## Equus caballus CSRP3 Cysteine and glycine rich protein 3

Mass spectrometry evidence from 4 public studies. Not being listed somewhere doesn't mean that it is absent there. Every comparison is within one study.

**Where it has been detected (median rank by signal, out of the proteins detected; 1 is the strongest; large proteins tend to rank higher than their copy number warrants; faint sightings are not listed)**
* left atrium	rank 88 of 3100 (3 studies, 64 to 120)
* right atrium	rank 160 of 3900 (2 studies, 130 to 190)
* left ventricle	rank 160 of 3600 (2 studies, 140 to 180)
* right ventricle	rank 190 of 4600 (1 study)
* deep digital flexor tendon	rank 2000 of 3900 (1 study)
* common digital extensor tendon	rank 2300 of 3800 (1 study)

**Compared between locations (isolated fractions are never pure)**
* superficial digital flexor tendon vs common digital extensor tendon, in Equus caballus: 1.6x lower (n=19)